**Bacteroides thetaiotaomicron Lipoprotein protein, putative (BT_0573)**

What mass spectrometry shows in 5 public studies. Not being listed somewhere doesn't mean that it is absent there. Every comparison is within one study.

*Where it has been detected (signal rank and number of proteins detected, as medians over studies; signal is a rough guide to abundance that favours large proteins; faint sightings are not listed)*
• cultured cells: no. 760 of 1900 (4 studies, 640 to 1300)
• cultured cells (Bacteroides thetaiotaomicron with Agathobacter rectalis): no. 1300 of 2000 (1 study)

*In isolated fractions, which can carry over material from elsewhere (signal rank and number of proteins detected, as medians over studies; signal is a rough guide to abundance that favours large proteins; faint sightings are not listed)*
• cultured cells, membranes: no. 230 of 3200 (1 study)